Title: Tmem198 Transmembrane protein 198, Mus musculus

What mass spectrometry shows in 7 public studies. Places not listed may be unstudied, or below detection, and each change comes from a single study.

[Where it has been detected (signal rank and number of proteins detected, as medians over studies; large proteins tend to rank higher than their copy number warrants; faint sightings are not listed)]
* MIN6 cells [#2200 of 8300 (1 study)]
* primary neurons [#3300 of 9200 (1 study)]
* hippocampus [#3700 of 6900 (4 studies, 1300 to 4300)]
* cerebral cortex [#4600 of 7900 (2 studies, 3300 to 5900)]

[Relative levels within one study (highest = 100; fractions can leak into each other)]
* hippocampus 100, cerebellum 100, cerebral cortex 38